## Equus caballus RNMT – mRNA cap guanine-N7 methyltransferase

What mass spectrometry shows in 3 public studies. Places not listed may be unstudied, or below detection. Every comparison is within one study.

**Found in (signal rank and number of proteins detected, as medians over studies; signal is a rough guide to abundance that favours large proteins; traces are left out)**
- myofibroblasts [rank 810 of 3200 (1 study)]
- superficial digital flexor tendon [rank 1800 of 4600 (1 study)]
- common digital extensor tendon [rank 1800 of 3800 (1 study)]
- deep digital flexor tendon [rank 2100 of 3900 (1 study)]
- articular cartilage [rank 2000 of 3000 (1 study)]